## CD151 Tetraspanin in Canis lupus [E2RPA8]

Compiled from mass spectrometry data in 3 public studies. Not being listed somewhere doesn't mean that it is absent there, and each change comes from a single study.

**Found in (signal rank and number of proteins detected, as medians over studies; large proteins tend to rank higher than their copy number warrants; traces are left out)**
- mammary tumor [no. 1400 of 2000 (1 study)]
- endothelial colony-forming cells [no. 2800 of 7200 (1 study)]

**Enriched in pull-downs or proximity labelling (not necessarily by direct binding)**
- streptavidin pull-downs of APEX2 proximity-labelled proteins from MDCK-II cells; Pals1-APEX2-EGFP (0 min) vs NES-APEX2 control: 2.6-fold (n=4)